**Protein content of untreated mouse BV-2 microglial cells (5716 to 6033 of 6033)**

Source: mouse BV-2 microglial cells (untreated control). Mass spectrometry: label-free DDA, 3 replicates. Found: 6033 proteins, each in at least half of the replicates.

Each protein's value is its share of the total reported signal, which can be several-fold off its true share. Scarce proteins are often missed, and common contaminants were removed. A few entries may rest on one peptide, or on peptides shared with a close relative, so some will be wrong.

| rank | gene name | accession | name | share (ppm) |
| --- | --- | --- | --- | --- |
| 5716 | C2cd5 | Q7TPS5 | C2 domain-containing protein 5 | 7.2 |
| 5717 | Ubl3 | Q9Z2M6 | Ubiquitin-like protein 3 | 7.2 |
| 5718 | Mga | A2AWL7 | MAX gene-associated protein | 7.2 |
| 5719 | Ubn2 | Q80WC1 | Ubinuclein-2 | 7.2 |
| 5720 | Cnnm4 | Q69ZF7 | Metal transporter CNNM4 | 7.2 |
| 5721 | Fam83d | Q9D7I8 | Protein FAM83D | 7.2 |
| 5722 | Abca6 | Q8K441 | ATP-binding cassette sub-family A member 6 | 7.2 |
| 5723 | Paox | Q8C0L6 | Peroxisomal N(1)-acetyl-spermine/spermidine oxidase | 7.2 |
| 5724 | Hdac6 | Q9Z2V5 | Protein deacetylase HDAC6 | 7.1 |
| 5725 | Eif2ak4 | Q9QZ05 | eIF-2-alpha kinase GCN2 | 7.1 |
| 5726 | Mfap3 | Q922T2 | Microfibril-associated glycoprotein 3 | 7.1 |
| 5727 | Zswim8 | Q3UHH1 | Zinc finger SWIM domain-containing protein 8 | 7.1 |
| 5728 | Ncor2 | Q9WU42 | Nuclear receptor corepressor 2 | 7.1 |
| 5729 | Avl9 | Q80U56 | Late secretory pathway protein AVL9 homolog | 7.1 |
| 5730 | Akirin2 | B1AXD8 | Akirin-2 | 7.1 |
| 5731 | Ambra1 | A2AH22 | Activating molecule in BECN1-regulated autophagy protein 1 | 7.1 |
| 5732 | Kcmf1 | Q80UY2 | E3 ubiquitin-protein ligase KCMF1 | 7.1 |
| 5733 | Ttl | P38585 | Tubulin--tyrosine ligase | 7.1 |
| 5734 | Haus6 | Q6NV99 | HAUS augmin-like complex, subunit 6 | 7 |
| 5735 | Rad9a | Q9Z0F6 | Cell cycle checkpoint control protein RAD9A | 7 |
| 5736 | Lrrk2 | Q5S006 | Leucine-rich repeat serine/threonine-protein kinase 2 | 7 |
| 5737 | Fem1c | Q8CEF1 | Protein fem-1 homolog C | 7 |
| 5738 | Rapgef6 | Q5NCJ0 | Rap guanine nucleotide exchange factor (GEF) 6 | 7 |
| 5739 | Bet1l | O35153 | BET1-like protein | 7 |
| 5740 | Coa3 | Q9D2R6 | Cytochrome c oxidase assembly factor 3 homolog, mitochondrial | 7 |
| 5741 | Glipr2 | Q9CYL5 | Golgi-associated plant pathogenesis-related protein 1 | 7 |
| 5742 | Zbtb7a | O88939 | Zinc finger and BTB domain-containing protein 7A | 7 |
| 5743 | Arhgap18 | Q8K0Q5 | Rho GTPase-activating protein 18 | 7 |
| 5744 | Atp11b | Q6DFW5 | Phospholipid-transporting ATPase IF | 7 |
| 5745 | Tmem59 | Q9QY73 | Transmembrane protein 59 | 7 |
| 5746 | Gdap2 | Q9DBL2 | Ganglioside-induced differentiation-associated protein 2 | 7 |
| 5747 | Stx17 | Q9D0I4 | Syntaxin-17 | 7 |
| 5748 | Atp2c1 | Q80XR2 | Calcium-transporting ATPase type 2C member 1 | 6.9 |
| 5749 | Alg10b | Q3UGP8 | Dol-P-Glc:Glc(2)Man(9)GlcNAc(2)-PP-Dol alpha-1,2-glucosyltransferase | 6.9 |
| 5750 | Naip2 | Q9QUK4 | Baculoviral IAP repeat-containing protein 1b | 6.9 |
| 5751 | Gon7 | P0C8B4 | EKC/KEOPS complex subunit GON7 | 6.9 |
| 5752 | Pitpnm1 | O35954 | Membrane-associated phosphatidylinositol transfer protein 1 | 6.9 |
| 5753 | Ercc4 | Q9QZD4 | DNA repair endonuclease XPF | 6.9 |
| 5754 | Man1a1 | P45700 | Mannosyl-oligosaccharide 1,2-alpha-mannosidase IA | 6.9 |
| 5755 | Cenps | Q9D084 | Centromere protein S | 6.9 |
| 5756 | Ap4s1 | Q9WVL1 | AP-4 complex subunit sigma-1 | 6.9 |
| 5757 | Map3k5 | O35099 | Mitogen-activated protein kinase kinase kinase 5 | 6.9 |
| 5758 | Dpagt1 | P42867 | UDP-N-acetylglucosamine--dolichyl-phosphate N-acetylglucosaminephosphotransferase | 6.9 |
| 5759 | Aen | Q9CZI9 | Apoptosis-enhancing nuclease | 6.9 |
| 5760 | Tbc1d20 | Q9D9I4 | TBC1 domain family member 20 | 6.8 |
| 5761 | C2cd2l | Q80X80 | Phospholipid transfer protein C2CD2L | 6.8 |
| 5762 | Ttyh3 | Q6P5F7 | Protein tweety homolog 3 | 6.8 |
| 5763 | Ndufs7 | Q9DC70 | NADH dehydrogenase [ubiquinone] iron-sulfur protein 7, mitochondrial | 6.8 |
| 5764 | Rfxap | Q8VCG9 | Regulatory factor X-associated protein | 6.8 |
| 5765 | Erlec1 | Q8VEH8 | Endoplasmic reticulum lectin 1 | 6.8 |
| 5766 | Pde8a | O88502 | High affinity cAMP-specific and IBMX-insensitive 3',5'-cyclic phosphodiesterase 8A | 6.7 |
| 5767 | Nr3c1 | P06537 | Glucocorticoid receptor | 6.7 |
| 5768 | Fbxl20 | Q9CZV8 | F-box/LRR-repeat protein 20 | 6.7 |
| 5769 | Mfn1 | Q811U4 | Mitofusin-1 | 6.7 |
| 5770 | Mrtfa | Q8K4J6 | Myocardin-related transcription factor A | 6.7 |
| 5771 | Pi4k2b | Q8CBQ5 | Phosphatidylinositol 4-kinase type 2-beta | 6.7 |
| 5772 | Esco2 | Q8CIB9 | N-acetyltransferase ESCO2 | 6.7 |
| 5773 | Lin54 | Q571G4 | Protein lin-54 homolog | 6.7 |
| 5774 | Rgs3 | Q9DC04 | Regulator of G-protein signaling 3 | 6.7 |
| 5775 | Traf2 | P39429 | TNF receptor-associated factor 2 | 6.7 |
| 5776 | Tmed8 | Q3UHI4 | Protein TMED8 | 6.7 |
| 5777 | Pcif1 | P59114 | mRNA (2'-O-methyladenosine-N(6)-)-methyltransferase | 6.7 |
| 5778 | Pcgf6 | Q99NA9 | Polycomb group RING finger protein 6 | 6.7 |
| 5779 | Trmt44 | Q9D2Q2 | Probable tRNA (uracil-O(2)-)-methyltransferase | 6.6 |
| 5780 | Rptor | A2ACM0 | Regulatory-associated protein of mTOR | 6.6 |
| 5781 | Plaur | P35456 | Urokinase plasminogen activator surface receptor | 6.6 |
| 5782 | Gck | P52792 | Hexokinase-4 | 6.6 |
| 5783 | Mpv17 | P19258 | Mitochondrial inner membrane protein Mpv17 | 6.6 |
| 5784 | Pik3r2 | O08908 | Phosphatidylinositol 3-kinase regulatory subunit beta | 6.6 |
| 5785 | Fiz1 | Q9WTJ4 | Flt3-interacting zinc finger protein 1 | 6.6 |
| 5786 | Qser1 | A0A338P6K9 | Glutamine and serine-rich protein 1 | 6.6 |
| 5787 | Ppm1d | Q9QZ67 | Protein phosphatase 1D | 6.5 |
| 5788 | Pars2 | Q8CFI5 | Probable proline--tRNA ligase, mitochondrial | 6.5 |
| 5789 | Sidt2 | Q8CIF6 | SID1 transmembrane family member 2 | 6.5 |
| 5790 | Myo10 | F8VQB6 | Unconventional myosin-X | 6.5 |
| 5791 | Tprn | A2AI08 | Taperin | 6.4 |
| 5792 | Lrrc45 | Q8CIM1 | Leucine-rich repeat-containing protein 45 | 6.4 |
| 5793 | Dmxl2 | Q8BPN8 | DmX-like protein 2 | 6.4 |
| 5794 | Nf2 | P46662 | Merlin | 6.4 |
| 5795 | Kif18a | Q91WD7 | Kinesin-like protein KIF18A | 6.4 |
| 5796 | Qtrt2 | B8ZXI1 | Queuine tRNA-ribosyltransferase accessory subunit 2 | 6.4 |
| 5797 | Cit | P49025 | Citron Rho-interacting kinase | 6.4 |
| 5798 | Rnf128 | Q9D304 | E3 ubiquitin-protein ligase RNF128 | 6.4 |
| 5799 | Tnrc6b | Q8BKI2 | Trinucleotide repeat-containing gene 6B protein | 6.4 |
| 5800 | Tle4 | Q62441 | Transducin-like enhancer protein 4 | 6.4 |
| 5801 | Syn1 | O88935 | Synapsin-1 | 6.4 |
| 5802 | Acd | Q5EE38 | Adrenocortical dysplasia protein | 6.3 |
| 5803 | Prkx | Q922R0 | cAMP-dependent protein kinase catalytic subunit PRKX | 6.3 |
| 5804 | Herc1 | E9PZP8 | HECT and RLD domain-containing E3 ubiquitin protein ligase family member 1 | 6.3 |
| 5805 | Dis3l2 | Q8CI75 | DIS3-like exonuclease 2 | 6.3 |
| 5806 | Rbsn | Q80Y56 | Rabenosyn-5 | 6.3 |
| 5807 | Cbx4 | O55187 | E3 SUMO-protein ligase CBX4 | 6.3 |
| 5808 | Tmem63b | Q3TWI9 | Mechanosensitive cation channel TMEM63B | 6.3 |
| 5809 | Dffb | O54788 | DNA fragmentation factor subunit beta | 6.3 |
| 5810 | Ppm1l | Q8BHN0 | Protein phosphatase 1L | 6.3 |
| 5811 | Jmy | A0A0R4J0V4 | Junction-mediating and -regulatory protein | 6.3 |
| 5812 | Atrip | Q8BMG1 | ATR-interacting protein | 6.3 |
| 5813 | Pdzd8 | B9EJ80 | PDZ domain-containing protein 8 | 6.3 |
| 5814 | Pgm2l1 | Q8CAA7 | Glucose 1,6-bisphosphate synthase | 6.3 |
| 5815 | Pigw | Q8C398 | Glucosaminyl-phosphatidylinositol-acyltransferase PIGW | 6.3 |
| 5816 | Mtcl2 | E1U8D0 | Microtubule cross-linking factor 2 | 6.2 |
| 5817 | Chac2 | Q9CQG1 | Putative glutathione-specific gamma-glutamylcyclotransferase 2 | 6.2 |
| 5818 | Pms2 | P54279 | Mismatch repair endonuclease PMS2 | 6.2 |
| 5819 | Slc25a26 | Q5U680 | Mitochondrial S-adenosylmethionine carrier protein | 6.2 |
| 5820 | Slc25a51 | Q5HZI9 | Mitochondrial nicotinamide adenine dinucleotide transporter SLC25A51 | 6.2 |
| 5821 | Snapc1 | Q8K0S9 | snRNA-activating protein complex subunit 1 | 6.2 |
| 5822 | Usp1 | Q8BJQ2 | Ubiquitin carboxyl-terminal hydrolase 1 | 6.2 |
| 5823 | Kbtbd11 | Q8BNW9 | Kelch repeat and BTB domain-containing protein 11 | 6.1 |
| 5824 | Gpatch8 | A2A6A1 | G patch domain-containing protein 8 | 6.1 |
| 5825 | Blm | O88700 | RecQ-like DNA helicase BLM | 6.1 |
| 5826 | Akap9 | E9QQ10 | A-kinase anchor protein 9 | 6.1 |
| 5827 | Znf668 | Q8K2R5 | Zinc finger protein 668 | 6.1 |
| 5828 | St3gal5 | O88829 | Lactosylceramide alpha-2,3-sialyltransferase | 6.1 |
| 5829 | Sppl2b | Q3TD49 | Signal peptide peptidase-like 2B | 6.1 |
| 5830 | Map3k7 | Q62073 | Mitogen-activated protein kinase kinase kinase 7 | 6.1 |
| 5831 | Ralgapa1 | Q6GYP7 | Ral GTPase-activating protein subunit alpha-1 | 6.1 |
| 5832 | Cdyl2 | Q9D5D8 | Chromodomain Y-like protein 2 | 6.1 |
| 5833 | Cdk5rap1 | Q8BTW8 | Mitochondrial tRNA methylthiotransferase CDK5RAP1 | 6.1 |
| 5834 | Ampd3 | O08739 | AMP deaminase 3 | 6.1 |
| 5835 | Dtnb | O70585 | Dystrobrevin beta | 6.1 |
| 5836 | Crlf2 | Q8CII9 | Cytokine receptor-like factor 2 | 6 |
| 5837 | Akt3 | Q9WUA6 | RAC-gamma serine/threonine-protein kinase | 6 |
| 5838 | Katnb1 | Q8BG40 | Katanin p80 WD40 repeat-containing subunit B1 | 6 |
| 5839 | Entpd7 | Q3TCT4 | Ectonucleoside triphosphate diphosphohydrolase 7 | 6 |
| 5840 | Gtpbp10 | Q8K013 | GTP-binding protein 10 | 6 |
| 5841 | Diaph2 | O70566 | Protein diaphanous homolog 2 | 6 |
| 5842 | Fryl | F8VQ05 | FRY-like transcription coactivator | 6 |
| 5843 | Cradd | O88843 | Death domain-containing protein CRADD | 5.9 |
| 5844 | Naglu | O88325 | Alpha-N-acetylglucosaminidase | 5.9 |
| 5845 | Ggact | Q923B0 | Gamma-glutamylaminecyclotransferase | 5.9 |
| 5846 | Zdhhc5 | Q8VDZ4 | Palmitoyltransferase ZDHHC5 | 5.9 |
| 5847 | Hps6 | Q8BLY7 | BLOC-2 complex member HPS6 | 5.9 |
| 5848 | Crtc3 | Q91X84 | CREB-regulated transcription coactivator 3 | 5.9 |
| 5849 | Rb1cc1 | Q9ESK9 | RB1-inducible coiled-coil protein 1 | 5.9 |
| 5850 | Znf318 | Q99PP2 | Zinc finger protein 318 | 5.8 |
| 5851 | Krit1 | Q6S5J6 | Krev interaction trapped protein 1 | 5.8 |
| 5852 | Gpatch1 | Q9DBM1 | G patch domain-containing protein 1 | 5.8 |
| 5853 | Haspin | Q9Z0R0 | Serine/threonine-protein kinase haspin | 5.8 |
| 5854 | Rmi1 | Q9D4G9 | RecQ-mediated genome instability protein 1 | 5.8 |
| 5855 | Ilvbl | Q8BU33 | 2-hydroxyacyl-CoA lyase 2 | 5.8 |
| 5856 | Map3k1 | F8VQ72 | Mitogen-activated protein kinase kinase kinase 1 | 5.8 |
| 5857 | Abcd2 | Q61285 | ATP-binding cassette sub-family D member 2 | 5.8 |
| 5858 | Ptdss2 | Q9Z1X2 | Phosphatidylserine synthase 2 | 5.8 |
| 5859 | Lcmt2 | Q8BYR1 | tRNA wybutosine-synthesizing protein 4 | 5.8 |
| 5860 | Nsl1 | E9QME3 | Kinetochore-associated protein NSL1 homolog | 5.7 |
| 5861 | Fanci | Q8K368 | Fanconi anemia group I protein homolog | 5.7 |
| 5862 | Tacc2 | A0A140LIQ1 | Transforming acidic coiled-coil-containing protein 2 | 5.7 |
| 5863 | Rdh14 | Q9ERI6 | Retinol dehydrogenase 14 | 5.7 |
| 5864 | Wdr37 | Q8CBE3 | WD repeat-containing protein 37 | 5.6 |
| 5865 | Ifit3 | Q64345 | Interferon-induced protein with tetratricopeptide repeats 3 | 5.6 |
| 5866 | Man2c1 | Q91W89 | Alpha-mannosidase 2C1 | 5.6 |
| 5867 | Tbc1d1 | Q60949 | TBC1 domain family member 1 | 5.6 |
| 5868 | Mrm2 | Q9CPY0 | rRNA methyltransferase 2, mitochondrial | 5.6 |
| 5869 | Tlk1 | Q8C0V0 | Serine/threonine-protein kinase tousled-like 1 | 5.6 |
| 5870 | Fgd6 | Q69ZL1 | FYVE, RhoGEF and PH domain-containing protein 6 | 5.6 |
| 5871 | Pnpla2 | Q8BJ56 | Patatin-like phospholipase domain-containing protein 2 | 5.6 |
| 5872 | Cmtr2 | Q8BWQ4 | Cap-specific mRNA (nucleoside-2'-O-)-methyltransferase 2 | 5.6 |
| 5873 | Ap5s1 | A2ANC6 | AP-5 complex subunit sigma-1 | 5.5 |
| 5874 | Isoc2a | P85094 | Isochorismatase domain-containing protein 2A | 5.5 |
| 5875 | Ralgapa2 | A3KGS3 | Ral GTPase-activating protein subunit alpha-2 | 5.5 |
| 5876 | Znf346 | Q9R0B7 | Zinc finger protein 346 | 5.5 |
| 5877 | Chfr | Q810L3 | E3 ubiquitin-protein ligase CHFR | 5.5 |
| 5878 | Rab40c | Q8VHQ4 | Ras-related protein Rab-40C | 5.4 |
| 5879 | Stk11ip | Q3TAA7 | Serine/threonine-protein kinase 11-interacting protein | 5.4 |
| 5880 | Cdc42se1 | Q8BHL7 | CDC42 small effector protein 1 | 5.4 |
| 5881 | Rasal2 | D3YUS5 | RAS protein activator-like 2 | 5.4 |
| 5882 | Dot1l | Q6XZL8 | Histone-lysine N-methyltransferase, H3 lysine-79 specific | 5.4 |
| 5883 | Spg11 | Q3UHA3 | Spatacsin | 5.4 |
| 5884 | Rab29 | E9QLQ7 | Ras-related protein Rab-7L1 | 5.3 |
| 5885 | Gramd1b | Q80TI0 | Protein Aster-B | 5.3 |
| 5886 | Hcar2 | Q9EP66 | Hydroxycarboxylic acid receptor 2 | 5.3 |
| 5887 | Slf1 | Q8R3P9 | SMC5-SMC6 complex localization factor protein 1 | 5.3 |
| 5888 | Dpp8 | Q80YA7 | Dipeptidyl peptidase 8 | 5.3 |
| 5889 | Kmt2d | A0A0A0MQ73 | Histone-lysine N-methyltransferase 2D | 5.3 |
| 5890 | Agl | F8VPN4 | Amylo-1,6-glucosidase, 4-alpha-glucanotransferase | 5.2 |
| 5891 | Wdr44 | Q6NVE8 | WD repeat-containing protein 44 | 5.2 |
| 5892 | Dennd1a | Q8K382 | DENN domain-containing protein 1A | 5.2 |
| 5893 | Gpr84 | Q8CIM5 | G-protein coupled receptor 84 | 5.2 |
| 5894 | Nckipsd | Q9ESJ4 | NCK-interacting protein with SH3 domain | 5.2 |
| 5895 | Limk2 | O54785 | LIM domain kinase 2 | 5.2 |
| 5896 | Rbpms | Q9WVB0 | RNA-binding protein with multiple splicing | 5.2 |
| 5897 | Rtel1 | Q0VGM9 | Regulator of telomere elongation helicase 1 | 5.2 |
| 5898 | Kdm3a | Q6PCM1 | Lysine-specific demethylase 3A | 5.2 |
| 5899 | Usp38 | Q8BW70 | Ubiquitin carboxyl-terminal hydrolase 38 | 5.2 |
| 5900 | Znf787 | Q8BIF9 | Zinc finger protein 787 | 5.2 |
| 5901 | Shprh | Q7TPQ3 | E3 ubiquitin-protein ligase SHPRH | 5.1 |
| 5902 | Rnf130 | Q8VEM1 | E3 ubiquitin-protein ligase RNF130 | 5.1 |
| 5903 | Ttc38 | A3KMP2 | Tetratricopeptide repeat protein 38 | 5.1 |
| 5904 | Ttc17 | E9PVB5 | Tetratricopeptide repeat protein 17 | 5.1 |
| 5905 | Kdm6a | O70546 | Lysine-specific demethylase 6A | 5.1 |
| 5906 | Slc35c2 | Q8VCX2 | Solute carrier family 35 member C2 | 5 |
| 5907 | Dennd2d | S4R219 | DENN domain-containing protein 2D | 5 |
| 5908 | Pask | Q8CEE6 | PAS domain-containing serine/threonine-protein kinase | 5 |
| 5909 | Slc35e1 | Q8CD26 | Solute carrier family 35 member E1 | 5 |
| 5910 | Tbc1d7 | Q9D0K0 | TBC1 domain family member 7 | 5 |
| 5911 | Ubr3 | F6QC57 | E3 ubiquitin-protein ligase UBR3 | 5 |
| 5912 | Bhlhe41 | Q99PV5 | Class E basic helix-loop-helix protein 41 | 4.9 |
| 5913 | Edem3 | Q2HXL6 | ER degradation-enhancing alpha-mannosidase-like protein 3 | 4.9 |
| 5914 | Sirt6 | P59941 | NAD-dependent protein deacylase sirtuin-6 | 4.9 |
| 5915 | Itfg1 | Q99KW9 | T-cell immunomodulatory protein | 4.9 |
| 5916 | Traf7 | Q922B6 | E3 ubiquitin-protein ligase TRAF7 | 4.8 |
| 5917 | S100a1 | Q91V77 | Protein S100 | 4.8 |
| 5918 | Cep76 | Q0VEJ0 | Centrosomal protein of 76 kDa | 4.8 |
| 5919 | Sh2b1 | Q91ZM2 | SH2B adapter protein 1 | 4.8 |
| 5920 | Fbxo38 | Q8BMI0 | F-box only protein 38 | 4.8 |
| 5921 | Bltp3b | A2RSJ4 | Bridge-like lipid transfer protein family member 3B | 4.8 |
| 5922 | Ice2 | Q3UZ18 | Little elongation complex subunit 2 | 4.7 |
| 5923 | Exoc7 | O35250 | Exocyst complex component 7 | 4.7 |
| 5924 | Satb2 | Q8VI24 | DNA-binding protein SATB2 | 4.7 |
| 5925 | Trpm7 | Q923J1 | Transient receptor potential cation channel subfamily M member 7 | 4.6 |
| 5926 | Ski | B1AUF1 | Ski oncogene | 4.6 |
| 5927 | Syne1 | Q6ZWR6 | Nesprin-1 | 4.6 |
| 5928 | Tasor2 | Q5DTT3 | Protein TASOR 2 | 4.6 |
| 5929 | Ccl2 | P10148 | C-C motif chemokine 2 | 4.6 |
| 5930 | Ptcd1 | Q8C2E4 | Pentatricopeptide repeat-containing protein 1, mitochondrial | 4.6 |
| 5931 | G2e3 | Q5RJY2 | G2/M phase-specific E3 ubiquitin-protein ligase | 4.6 |
| 5932 | Ap4e1 | Q80V94 | AP-4 complex subunit epsilon-1 | 4.6 |
| 5933 | Ect2 | Q07139 | Protein ECT2 | 4.5 |
| 5934 | Slc66a3 | Q8C6U2 | Solute carrier family 66 member 3 | 4.5 |
| 5935 | Zbtb9 | Q8CDC7 | Zinc finger and BTB domain-containing protein 9 | 4.5 |
| 5936 | Sacs | Q9JLC8 | Sacsin | 4.5 |
| 5937 | Igf1 | E9PU89 | Insulin-like growth factor I | 4.5 |
| 5938 | C3ar1 | O09047 | C3a anaphylatoxin chemotactic receptor | 4.5 |
| 5939 | Akap13 | A0A140LJJ5 | A-kinase anchor protein 13 | 4.4 |
| 5940 | Ppp2r3d | Q9Z176 | Serine/threonine-protein phosphatase 2A regulatory subunit B'' subunit delta | 4.4 |
| 5941 | Cdc25b | P30306 | M-phase inducer phosphatase 2 | 4.4 |
| 5942 | Nthl1 | O35980 | Endonuclease III-like protein 1 | 4.4 |
| 5943 | Sike1 | Q9CPR7 | Suppressor of IKBKE 1 | 4.4 |
| 5944 | Slc25a23 | Q6GQS1 | Mitochondrial adenyl nucleotide antiporter SLC25A23 | 4.3 |
| 5945 | Antxr1 | Q9CZ52 | Anthrax toxin receptor 1 | 4.3 |
| 5946 | Znf48 | Q3US17 | Zinc finger protein 48 | 4.3 |
| 5947 | Anapc15 | H3BIU1 | Anaphase-promoting complex subunit 15 | 4.2 |
| 5948 | Ninj1 | O70131 | Ninjurin-1 | 4.2 |
| 5949 | Kdm5a | Q3UXZ9 | Lysine-specific demethylase 5A | 4.2 |
| 5950 | Ap5m1 | Q8BJ63 | AP-5 complex subunit mu-1 | 4.2 |
| 5951 | Cdc42ep4 | Q9JM96 | Cdc42 effector protein 4 | 4.2 |
| 5952 | Arhgef39 | Q66JY6 | Rho guanine nucleotide exchange factor 39 | 4.2 |
| 5953 | Tbc1d9b | Q5SVR0 | TBC1 domain family member 9B | 4.2 |
| 5954 | Tab2 | Q99K90 | TGF-beta-activated kinase 1 and MAP3K7-binding protein 2 | 4.1 |
| 5955 | Mtmr14 | Q8VEL2 | Phosphatidylinositol-3,5-bisphosphate 3-phosphatase MTMR14 | 4 |
| 5956 | Glcci1 | Q8K3I9 | Glucocorticoid-induced transcript 1 protein | 4 |
| 5957 | Jarid2 | Q62315 | Protein Jumonji | 4 |
| 5958 | Ifit1 | Q64282 | Antiviral innate immune response effector IFIT1 | 4 |
| 5959 | Mastl | Q8C0P0 | Serine/threonine-protein kinase greatwall | 4 |
| 5960 | Cdan1 | Q8CC12 | Codanin-1 | 3.9 |
| 5961 | Edil3 | O35474 | EGF-like repeat and discoidin I-like domain-containing protein 3 | 3.9 |
| 5962 | Sp140 | Q6NSQ5 | Sp140 nuclear body protein | 3.9 |
| 5963 | Trio | Q0KL02 | Triple functional domain protein | 3.9 |
| 5964 | Slc44a1 | Q6X893 | Choline transporter-like protein 1 | 3.9 |
| 5965 | Yeats2 | Q3TUF7 | YEATS domain-containing protein 2 | 3.7 |
| 5966 | Asb3 | Q9WV72 | Ankyrin repeat and SOCS box protein 3 | 3.7 |
| 5967 | Med13 | Q5SWW4 | Mediator of RNA polymerase II transcription subunit 13 | 3.7 |
| 5968 | 2010005H15Rik | Q9D8D6 | 2010005H15Rik protein | 3.6 |
| 5969 | Zfp444 | Q3TDV8 | Zinc finger protein 444 | 3.6 |
| 5970 | Enah | Q03173 | Protein enabled homolog | 3.6 |
| 5971 | Herc6 | F2Z461 | E3 ISG15--protein ligase Herc6 | 3.6 |
| 5972 | Hps3 | Q91VB4 | BLOC-2 complex member HPS3 | 3.6 |
| 5973 | Msl2 | Q69ZF8 | E3 ubiquitin-protein ligase MSL2 | 3.5 |
| 5974 | Plekhg3 | Q4VAC9 | Pleckstrin homology domain-containing family G member 3 | 3.5 |
| 5975 | Tmsb4x | P20065 | Thymosin beta-4 | 3.4 |
| 5976 | Prkdc | P97313 | DNA-dependent protein kinase catalytic subunit | 3.4 |
| 5977 | Slc26a2 | Q62273 | Sulfate transporter | 3.4 |
| 5978 | Yae1d1 | Q9DAY6 | MCG16556, isoform CRA_a | 3.4 |
| 5979 | Cbx6 | Q9DBY5 | Chromobox protein homolog 6 | 3.4 |
| 5980 | Mllt11 | P97783 | Protein AF1q | 3.4 |
| 5981 | C1galt1c1 | Q9JMG2 | C1GALT1-specific chaperone 1 | 3.4 |
| 5982 | Gdpgp1 | Q3TLS3 | GDP-D-glucose phosphorylase 1 | 3.3 |
| 5983 | Usp37 | Q8C0R0 | Ubiquitin carboxyl-terminal hydrolase 37 | 3.3 |
| 5984 | Pgk2 | P09041 | Phosphoglycerate kinase 2 | 3.3 |
| 5985 | Slc7a8 | Q9QXW9 | Large neutral amino acids transporter small subunit 2 | 3.2 |
| 5986 | Triap1 | Q9D8Z2 | TP53-regulated inhibitor of apoptosis 1 | 3.2 |
| 5987 | Ikbke | Q9R0T8 | Inhibitor of nuclear factor kappa-B kinase subunit epsilon | 3.2 |
| 5988 | Osbpl1a | Q91XL9 | Oxysterol-binding protein-related protein 1 | 3.2 |
| 5989 | Gon4l | Q9DB00 | GON-4-like protein | 3.1 |
| 5990 | Chst10 | Q6PGK7 | Carbohydrate sulfotransferase 10 | 3.1 |
| 5991 | Pkmyt1 | Q9ESG9 | Membrane-associated tyrosine- and threonine-specific cdc2-inhibitory kinase | 3.1 |
| 5992 | Atf6b | O35451 | Cyclic AMP-dependent transcription factor ATF-6 beta | 3.1 |
| 5993 | Ino80 | Q6ZPV2 | Chromatin-remodeling ATPase INO80 | 3.1 |
| 5994 | Iqcb1 | Q8BP00 | IQ calmodulin-binding motif-containing protein 1 | 3.1 |
| 5995 | Ceacam1 | P31809 | Cell adhesion molecule CEACAM1 | 3 |
| 5996 | Tep1 | P97499 | Telomerase protein component 1 | 2.9 |
| 5997 | Slc25a45 | Q8CFJ7 | Solute carrier family 25 member 45 | 2.9 |
| 5998 | Gm17949 | A0A1B0GRV7 | Predicted gene, 17949 | 2.9 |
| 5999 | Sdhaf1 | Q3U276 | Succinate dehydrogenase assembly factor 1, mitochondrial | 2.8 |
| 6000 | Triobp | G5E8W1 | TRIO and F-actin-binding protein | 2.8 |
| 6001 | Pkp4 | Q68FH0 | Plakophilin-4 | 2.7 |
| 6002 | Atp13a2 | Q9CTG6 | Polyamine-transporting ATPase 13A2 | 2.6 |
| 6003 | Tnfrsf26 | P83626 | Tumor necrosis factor receptor superfamily member 26 | 2.6 |
| 6004 | Epc1 | Q8C9X6 | Enhancer of polycomb homolog 1 | 2.5 |
| 6005 | Lipt2 | Q9D009 | Octanoyl-[acyl-carrier-protein]:protein N-octanoyltransferase LIPT2, mitochondrial | 2.5 |
| 6006 | Nek4 | Q9Z1J2 | Serine/threonine-protein kinase Nek4 | 2.3 |
| 6007 | Pcmtd1 | P59913 | Protein-L-isoaspartate O-methyltransferase domain-containing protein 1 | 2.3 |
| 6008 | Mex3d | D3YTR3 | RNA-binding protein MEX3D | 2.3 |
| 6009 | Znf428 | Q8C1M2 | Zinc finger protein 428 | 2.2 |
| 6010 | Ap4b1 | Q9WV76 | AP-4 complex subunit beta-1 | 2.2 |
| 6011 | Fam20b | Q8VCS3 | Glycosaminoglycan xylosylkinase | 2.1 |
| 6012 | Pgghg | Q8BP56 | Protein-glucosylgalactosylhydroxylysine glucosidase | 2.1 |
| 6013 | Prxl2c | Q9D1A0 | Peroxiredoxin-like 2C | 2.1 |
| 6014 | Tmem35b | Q3U0Y2 | Transmembrane protein 35B | 2 |
| 6015 | Oip5 | A2AQ14 | Protein Mis18-beta | 2 |
| 6016 | Cmtm6 | Q9CZ69 | CKLF-like MARVEL transmembrane domain-containing protein 6 | 1.7 |
| 6017 | Vmn1r69 | A0A2I3BQK4 | Vomeronasal type-1 receptor | 1.7 |
| 6018 | Klc2 | D3YXZ3 | Kinesin light chain 2 | 1.6 |
| 6019 | Adprm | Q99KS6 | Manganese-dependent ADP-ribose/CDP-alcohol diphosphatase | 1.5 |
| 6020 | Rad51d | O55230 | DNA repair protein RAD51 homolog 4 | 1.2 |
| 6021 | Acta2/Actg2 | P62737 | Actin, aortic smooth muscle | 1 |
| 6022 | Pxmp4 | Q9JJW0 | Peroxisomal membrane protein 4 | 0.82 |
| 6023 | Mark4 | Q8CIP4 | MAP/microtubule affinity-regulating kinase 4 | 0.78 |
| 6024 | Vangl2 | Q91ZD4 | Vang-like protein 2 | 0.52 |
| 6025 | Rubcnl | Q3TD16 | Protein associated with UVRAG as autophagy enhancer | 0.46 |
| 6026 | Slc50a1 | Q9CXK4 | Sugar transporter SWEET1 | 0.39 |
| 6027 | H3c2 | P84228 | Histone H3.2 | 0.28 |
| 6028 | Ucp2 | P70406 | Dicarboxylate carrier UCP2 | 0.079 |
| 6029 | Ubald1 | Q6P3B2 | UBA-like domain-containing protein 1 | 0.000047 |
| 6030 | Foxn2 | E9Q7L6 | Forkhead box N2 | 0.000047 |
| 6031 | Rffl | Q6ZQM0 | E3 ubiquitin-protein ligase rififylin | 0.000047 |
| 6032 | Hmgn2 | P09602 | Non-histone chromosomal protein HMG-17 | 0.000047 |
| 6033 | Gng2 | P63213 | Guanine nucleotide-binding protein G(I)/G(S)/G(O) subunit gamma-2 | 0.000047 |